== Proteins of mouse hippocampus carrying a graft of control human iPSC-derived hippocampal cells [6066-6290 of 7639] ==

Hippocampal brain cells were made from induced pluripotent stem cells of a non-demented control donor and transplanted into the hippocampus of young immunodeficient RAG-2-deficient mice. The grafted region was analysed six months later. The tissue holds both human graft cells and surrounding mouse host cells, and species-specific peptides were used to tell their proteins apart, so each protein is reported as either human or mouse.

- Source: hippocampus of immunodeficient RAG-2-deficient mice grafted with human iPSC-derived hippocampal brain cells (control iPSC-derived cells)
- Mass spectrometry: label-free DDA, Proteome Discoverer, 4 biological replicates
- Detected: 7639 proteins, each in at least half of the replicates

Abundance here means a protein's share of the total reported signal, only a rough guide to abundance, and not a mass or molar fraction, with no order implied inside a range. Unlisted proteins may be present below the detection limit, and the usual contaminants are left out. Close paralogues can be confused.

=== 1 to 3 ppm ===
symbol,protein_id,protein,matched_species
A2m,Q6GQT1,Alpha-2-macroglobulin-P,Mus musculus
Abcb10,Q9JI39,"ATP-binding cassette sub-family B member 10, mitochondrial",Mus musculus
Abhd14b,Q8VCR7,Putative protein-lysine deacylase ABHD14B,Mus musculus
ACADS,P16219,"Short-chain specific acyl-CoA dehydrogenase, mitochondrial",Homo sapiens
ACOT7L,Q6ZUV0,Putative cytosolic acyl coenzyme A thioester hydrolase-like,Homo sapiens
ADCY2,Q08462,Adenylate cyclase type 2,Homo sapiens
Ahcyl2,Q68FL4,Putative adenosylhomocysteinase 3,Mus musculus
Akr1e2,Q9DCT1,"1,5-anhydro-D-fructose reductase",Mus musculus
ALB,P02768,Albumin,Homo sapiens
AMDHD2,Q9Y303,N-acetylglucosamine-6-phosphate deacetylase,Homo sapiens
ANKRD34C,P0C6C1,Ankyrin repeat domain-containing protein 34C,Homo sapiens
ANKS1A,Q92625,Ankyrin repeat and SAM domain-containing protein 1A,Homo sapiens
Ap3m2,Q8R2R9,AP-3 complex subunit mu-2,Mus musculus
Aprt,P08030,Adenine phosphoribosyltransferase,Mus musculus
ARFIP1,P53367,Arfaptin-1,Homo sapiens
ARHGAP39,Q9C0H5,Rho GTPase-activating protein 39,Homo sapiens
Arid1a,A2BH40,AT-rich interactive domain-containing protein 1A,Mus musculus
Arl6ip1,Q9JKW0,ADP-ribosylation factor-like protein 6-interacting protein 1,Mus musculus
ARSF,P54793,Arylsulfatase F,Homo sapiens
ASL,P04424,Argininosuccinate lyase,Homo sapiens
Asphd2,Q80VP9,Aspartate beta-hydroxylase domain-containing protein 2,Mus musculus
Astn1,Q61137,Astrotactin-1,Mus musculus
Atp6ap2,Q9CYN9,Renin receptor,Mus musculus
ATPAF2,Q8N5M1,ATP synthase mitochondrial F1 complex assembly factor 2,Homo sapiens
ATXN2,Q99700,Ataxin-2,Homo sapiens
BACE1,P56817,Beta-secretase 1,Homo sapiens
Bcs1l,Q9CZP5,Mitochondrial chaperone BCS1,Mus musculus
BORCS6,Q96GS4,BLOC-1-related complex subunit 6,Homo sapiens
BORCS7,Q96B45,BLOC-1-related complex subunit 7,Homo sapiens
C17orf75,Q9HAS0,Protein Njmu-R1,Homo sapiens
Camkk1,Q8VBY2,Calcium/calmodulin-dependent protein kinase kinase 1,Mus musculus
CBR4,Q8N4T8,3-oxoacyl-[acyl-carrier-protein] reductase,Homo sapiens
Cfap418,Q3UJP5,Cilia- and flagella-associated protein 418,Mus musculus
Chdh,Q8BJ64,"Choline dehydrogenase, mitochondrial",Mus musculus
Chga,P26339,Chromogranin-A,Mus musculus
Clvs1,Q9D4C9,Clavesin-1,Mus musculus
CNKSR2,Q8WXI2,Connector enhancer of kinase suppressor of ras 2,Homo sapiens
CNN1,P51911,Calponin-1,Homo sapiens
Cnot2,Q8C5L3,CCR4-NOT transcription complex subunit 2,Mus musculus
CNOT3,O75175,CCR4-NOT transcription complex subunit 3,Homo sapiens
Cnot7,Q60809,CCR4-NOT transcription complex subunit 7,Mus musculus
Cnpy2,Q9QXT0,Protein canopy homolog 2,Mus musculus
Coasy,Q9DBL7,Bifunctional coenzyme A synthase,Mus musculus
COG5,Q9UP83,Conserved oligomeric Golgi complex subunit 5,Homo sapiens
Col6a2,Q02788,Collagen alpha-2(VI) chain,Mus musculus
Copa,Q8CIE6,Coatomer subunit alpha,Mus musculus
CORO2A,Q92828,Coronin-2A,Homo sapiens
Cpm,Q80V42,Carboxypeptidase M,Mus musculus
CPNE4,Q96A23,Copine-4,Homo sapiens
CYB5A,P00167,Cytochrome b5,Homo sapiens
CYBC1,Q9BQA9,Cytochrome b-245 chaperone 1,Homo sapiens
Cyld,Q80TQ2,Ubiquitin carboxyl-terminal hydrolase CYLD,Mus musculus
Cyth3,O08967,Cytohesin-3,Mus musculus
Dazap1,Q9JII5,DAZ-associated protein 1,Mus musculus
Dbt,P53395,"Lipoamide acyltransferase component of branched-chain alpha-keto acid dehydrogenase complex, mitochondrial",Mus musculus
DCK,P27707,Deoxycytidine kinase,Homo sapiens
Dcps,Q9DAR7,m7GpppX diphosphatase,Mus musculus
Dgkz,Q80UP3,Diacylglycerol kinase zeta,Mus musculus
Dhodh,O35435,"Dihydroorotate dehydrogenase (quinone), mitochondrial",Mus musculus
DHX57,Q6P158,Putative ATP-dependent RNA helicase DHX57,Homo sapiens
Dlg4,Q62108,Disks large homolog 4,Mus musculus
Dlgap2,Q8BJ42,Disks large-associated protein 2,Mus musculus
DMAP1,Q9NPF5,DNA methyltransferase 1-associated protein 1,Homo sapiens
Dnaja1,P63037,DnaJ homolog subfamily A member 1,Mus musculus
Dnaja4,Q9JMC3,DnaJ homolog subfamily A member 4,Mus musculus
Dnajb2,Q9QYI5,DnaJ homolog subfamily B member 2,Mus musculus
DNER,Q8NFT8,Delta and Notch-like epidermal growth factor-related receptor,Homo sapiens
DSP,P15924,Desmoplakin,Homo sapiens
Ech1,O35459,"Delta(3,5)-Delta(2,4)-dienoyl-CoA isomerase, mitochondrial",Mus musculus
EIF1AD,Q8N9N8,Probable RNA-binding protein EIF1AD,Homo sapiens
Eif4g3,Q80XI3,Eukaryotic translation initiation factor 4 gamma 3,Mus musculus
Emc1,Q8C7X2,ER membrane protein complex subunit 1,Mus musculus
Epn2,Q8CHU3,Epsin-2,Mus musculus
ERGIC3,Q9Y282,Endoplasmic reticulum-Golgi intermediate compartment protein 3,Homo sapiens
Fam114a2,Q8VE88,Protein FAM114A2,Mus musculus
Fam136a,Q9CR98,Protein FAM136A,Mus musculus
Fam50a,Q9WV03,Protein FAM50A,Mus musculus
FHIP1B,Q8N612,FHF complex subunit HOOK-interacting protein 1B,Homo sapiens
Fhl2,O70433,Four and a half LIM domains protein 2,Mus musculus
Fmnl1,Q9JL26,Formin-like protein 1,Mus musculus
Frrs1l,B1AXV0,DOMON domain-containing protein FRRS1L,Mus musculus
Gab1,Q9QYY0,GRB2-associated-binding protein 1,Mus musculus
GABRB2,P47870,Gamma-aminobutyric acid receptor subunit beta-2,Homo sapiens
GALT,P07902,Galactose-1-phosphate uridylyltransferase,Homo sapiens
Gmppb,Q8BTZ7,Mannose-1-phosphate guanylyltransferase catalytic subunit beta,Mus musculus
Gorasp2,Q99JX3,Golgi reassembly-stacking protein 2,Mus musculus
Grb2,Q60631,Growth factor receptor-bound protein 2,Mus musculus
Gstm7,Q80W21,Glutathione S-transferase Mu 7,Mus musculus
GUF1,Q8N442,"Translation factor GUF1, mitochondrial",Homo sapiens
HACE1,Q8IYU2,E3 ubiquitin-protein ligase HACE1,Homo sapiens
Hdlbp,Q8VDJ3,Vigilin,Mus musculus
HECA,Q9UBI9,Headcase protein homolog,Homo sapiens
Hsdl1,Q8BTX9,Inactive hydroxysteroid dehydrogenase-like protein 1,Mus musculus
Inf2,Q0GNC1,Inverted formin-2,Mus musculus
Itih5,Q8BJD1,Inter-alpha-trypsin inhibitor heavy chain H5,Mus musculus
ITPK1,Q13572,Inositol-tetrakisphosphate 1-kinase,Homo sapiens
Ivns1abp,Q920Q8,Influenza virus NS1A-binding protein homolog,Mus musculus
Jph3,Q9ET77,Junctophilin-3,Mus musculus
JPT2,Q9H910,Jupiter microtubule associated homolog 2,Homo sapiens
Jund,P15066,Transcription factor JunD,Mus musculus
Kdelr1,Q99JH8,ER lumen protein-retaining receptor 1,Mus musculus
KDM1A,O60341,Lysine-specific histone demethylase 1A,Homo sapiens
KIF1B,O60333,Kinesin-like protein KIF1B,Homo sapiens
Kifap3,P70188,Kinesin-associated protein 3,Mus musculus
Kifbp,Q6ZPU9,KIF-binding protein,Mus musculus
LAMA4,Q16363,Laminin subunit alpha-4,Homo sapiens
Lamp5,Q9D387,Lysosome-associated membrane glycoprotein 5,Mus musculus
Lars1,Q8BMJ2,"Leucine--tRNA ligase, cytoplasmic",Mus musculus
LHFPL4,Q7Z7J7,LHFPL tetraspan subfamily member 4 protein,Homo sapiens
Lman1,Q9D0F3,Protein ERGIC-53,Mus musculus
Lrrc7,Q80TE7,Leucine-rich repeat-containing protein 7,Mus musculus
LRRFIP2,Q9Y608,Leucine-rich repeat flightless-interacting protein 2,Homo sapiens
LUZP1,Q86V48,Leucine zipper protein 1,Homo sapiens
Maged1,Q9QYH6,Melanoma-associated antigen D1,Mus musculus
MAP2K7,O14733,Dual specificity mitogen-activated protein kinase kinase 7,Homo sapiens
Mapk8ip3,Q9ESN9,C-Jun-amino-terminal kinase-interacting protein 3,Mus musculus
Mapre2,Q8R001,Microtubule-associated protein RP/EB family member 2,Mus musculus
MBOAT2,Q6ZWT7,Membrane-bound glycerophospholipid O-acyltransferase 2,Homo sapiens
MBP,P02686,Myelin basic protein,Homo sapiens
MCAT,Q8IVS2,"Malonyl-CoA-acyl carrier protein transacylase, mitochondrial",Homo sapiens
MDK,P21741,Midkine,Homo sapiens
MEX3A,A1L020,RNA-binding protein MEX3A,Homo sapiens
MGST1,P10620,Microsomal glutathione S-transferase 1,Homo sapiens
MPDZ,O75970,Multiple PDZ domain protein,Homo sapiens
MPP7,Q5T2T1,MAGUK p55 subfamily member 7,Homo sapiens
MRPL17,Q9NRX2,Large ribosomal subunit protein bL17m,Homo sapiens
MRPS14,O60783,Small ribosomal subunit protein uS14m,Homo sapiens
MTHFD1L,Q6UB35,"Monofunctional C1-tetrahydrofolate synthase, mitochondrial",Homo sapiens
MTIF2,P46199,"Translation initiation factor IF-2, mitochondrial",Homo sapiens
Mvk,Q9R008,Mevalonate kinase,Mus musculus
MYO1C,O00159,Unconventional myosin-Ic,Homo sapiens
NAP1L5,Q96NT1,Nucleosome assembly protein 1-like 5,Homo sapiens
NBL1,P41271,Neuroblastoma suppressor of tumorigenicity 1,Homo sapiens
NFIC,P08651,Nuclear factor 1 C-type,Homo sapiens
NLGN1,Q8N2Q7,Neuroligin-1,Homo sapiens
NRIP3,Q9NQ35,Nuclear receptor-interacting protein 3,Homo sapiens
Nsmf,Q99NF2,NMDA receptor synaptonuclear signaling and neuronal migration factor,Mus musculus
NUBP2,Q9Y5Y2,Cytosolic Fe-S cluster assembly factor NUBP2,Homo sapiens
NYAP2,Q9P242,Neuronal tyrosine-phosphorylated phosphoinositide-3-kinase adapter 2,Homo sapiens
ODR4,Q5SWX8,Protein odr-4 homolog,Homo sapiens
Osbp,Q3B7Z2,Oxysterol-binding protein 1,Mus musculus
Oxsm,Q9D404,"3-oxoacyl-[acyl-carrier-protein] synthase, mitochondrial",Mus musculus
Pam,P97467,Peptidyl-glycine alpha-amidating monooxygenase,Mus musculus
PAWR,Q96IZ0,PRKC apoptosis WT1 regulator protein,Homo sapiens
PCDHGB6,Q9Y5F9,Protocadherin gamma-B6,Homo sapiens
Pcp4l1,Q6W8Q3,Purkinje cell protein 4-like protein 1,Mus musculus
Pgam2,O70250,Phosphoglycerate mutase 2,Mus musculus
Pgm3,Q9CYR6,Phosphoacetylglucosamine mutase,Mus musculus
PHAF1,Q9BSU1,Phagosome assembly factor 1,Homo sapiens
PICALM,Q13492,Phosphatidylinositol-binding clathrin assembly protein,Homo sapiens
PIH1D1,Q9NWS0,PIH1 domain-containing protein 1,Homo sapiens
PLCD3,Q8N3E9,"1-phosphatidylinositol 4,5-bisphosphate phosphodiesterase delta-3",Homo sapiens
Plppr2,Q8VCY8,Phospholipid phosphatase-related protein type 2,Mus musculus
PLSCR3,Q9NRY6,Phospholipid scramblase 3,Homo sapiens
PPFIA4,O75335,Liprin-alpha-4,Homo sapiens
PPP1R12B,O60237,Protein phosphatase 1 regulatory subunit 12B,Homo sapiens
Ppp1r1b,Q60829,Protein phosphatase 1 regulatory subunit 1B,Mus musculus
PQBP1,O60828,Polyglutamine-binding protein 1,Homo sapiens
Prep,Q9QUR6,Prolyl endopeptidase,Mus musculus
Prrt3,Q6PE13,Proline-rich transmembrane protein 3,Mus musculus
Psmd9,Q9CR00,26S proteasome non-ATPase regulatory subunit 9,Mus musculus
PTPRT,O14522,Receptor-type tyrosine-protein phosphatase T,Homo sapiens
PYGL,P06737,"Glycogen phosphorylase, liver form",Homo sapiens
Rab12,P35283,Ras-related protein Rab-12,Mus musculus
Rab15,Q8K386,Ras-related protein Rab-15,Mus musculus
Rcan2,Q9JHG2,Calcipressin-2,Mus musculus
Reep2,Q8VCD6,Receptor expression-enhancing protein 2,Mus musculus
REPS2,Q8NFH8,RalBP1-associated Eps domain-containing protein 2,Homo sapiens
RFX3,P48380,Transcription factor RFX3,Homo sapiens
Rgs6,Q9Z2H2,Regulator of G-protein signaling 6,Mus musculus
RNF40,O75150,E3 ubiquitin-protein ligase BRE1B,Homo sapiens
Rnmt,Q9D0L8,mRNA cap guanine-N(7) methyltransferase,Mus musculus
RTN4R,Q9BZR6,Reticulon-4 receptor,Homo sapiens
RUFY1,Q96T51,RUN and FYVE domain-containing protein 1,Homo sapiens
Sarnp,Q9D1J3,SAP domain-containing ribonucleoprotein,Mus musculus
Sec16a,E9QAT4,Protein transport protein Sec16A,Mus musculus
Serinc1,Q9QZI8,Serine incorporator 1,Mus musculus
Sez6l,Q6P1D5,Seizure 6-like protein,Mus musculus
Sf1,Q64213,Splicing factor 1,Mus musculus
SHANK1,Q9Y566,SH3 and multiple ankyrin repeat domains protein 1,Homo sapiens
Sipa1l3,G3X9J0,Signal-induced proliferation-associated 1-like protein 3,Mus musculus
SLC12A2,P55011,Solute carrier family 12 member 2,Homo sapiens
SLC25A29,Q8N8R3,Mitochondrial basic amino acids transporter,Homo sapiens
SLC2A1,P11166,"Solute carrier family 2, facilitated glucose transporter member 1",Homo sapiens
Slc39a7,Q31125,Zinc transporter SLC39A7,Mus musculus
Snap29,Q9ERB0,Synaptosomal-associated protein 29,Mus musculus
Sntb2,Q61235,Beta-2-syntrophin,Mus musculus
Spon1,Q8VCC9,Spondin-1,Mus musculus
SPRY2,O43597,Protein sprouty homolog 2,Homo sapiens
SPTLC1,O15269,Serine palmitoyltransferase 1,Homo sapiens
SREK1,Q8WXA9,Splicing regulatory glutamine/lysine-rich protein 1,Homo sapiens
SRSF11,Q05519,Serine/arginine-rich splicing factor 11,Homo sapiens
Ssr4,Q62186,Translocon-associated protein subunit delta,Mus musculus
STARD3NL,O95772,STARD3 N-terminal-like protein,Homo sapiens
TCEAL1,Q15170,Transcription elongation factor A protein-like 1,Homo sapiens
TERF2,Q15554,Telomeric repeat-binding factor 2,Homo sapiens
TEX264,Q9Y6I9,Testis-expressed protein 264,Homo sapiens
Thnsl1,Q8BH55,Threonine synthase-like 1,Mus musculus
TIAM2,Q8IVF5,Rho guanine nucleotide exchange factor TIAM2,Homo sapiens
Tmem121b,Q99MX7,Transmembrane protein 121B,Mus musculus
Tmem14c,Q9CQN6,Transmembrane protein 14C,Mus musculus
TMEM165,Q9HC07,Putative divalent cation/proton antiporter TMEM165,Homo sapiens
Tmx1,Q8VBT0,Thioredoxin-related transmembrane protein 1,Mus musculus
Tmx2,Q9D710,Thioredoxin-related transmembrane protein 2,Mus musculus
Tsg101,Q61187,Tumor susceptibility gene 101 protein,Mus musculus
TSPYL4,Q9UJ04,Testis-specific Y-encoded-like protein 4,Homo sapiens
Ttc1,Q91Z38,Tetratricopeptide repeat protein 1,Mus musculus
TTL,Q8NG68,Tubulin--tyrosine ligase,Homo sapiens
Ttll12,Q3UDE2,Tubulin--tyrosine ligase-like protein 12,Mus musculus
TXLNA,P40222,Alpha-taxilin,Homo sapiens
Txndc5,Q91W90,Thioredoxin domain-containing protein 5,Mus musculus
UBE3B,Q7Z3V4,Ubiquitin-protein ligase E3B,Homo sapiens
Usp4,P35123,Ubiquitin carboxyl-terminal hydrolase 4,Mus musculus
VARS2,Q5ST30,"Valine--tRNA ligase, mitochondrial",Homo sapiens
Vcpip1,Q8CDG3,Deubiquitinating protein VCPIP1,Mus musculus
VLDLR,P98155,Very low-density lipoprotein receptor,Homo sapiens
VMA12,Q8N511,Vacuolar ATPase assembly protein VMA12,Homo sapiens
VPS26C,O14972,Vacuolar protein sorting-associated protein 26C,Homo sapiens
Vps39,Q8R5L3,Vam6/Vps39-like protein,Mus musculus
Vps50,Q8CI71,Syndetin,Mus musculus
Vtn,P29788,Vitronectin,Mus musculus
Wdr77,Q99J09,Methylosome protein WDR77,Mus musculus
XIAP,P98170,E3 ubiquitin-protein ligase XIAP,Homo sapiens
Zer1,Q80ZJ6,Protein zer-1 homolog,Mus musculus
ZFYVE19,Q96K21,Abscission/NoCut checkpoint regulator,Homo sapiens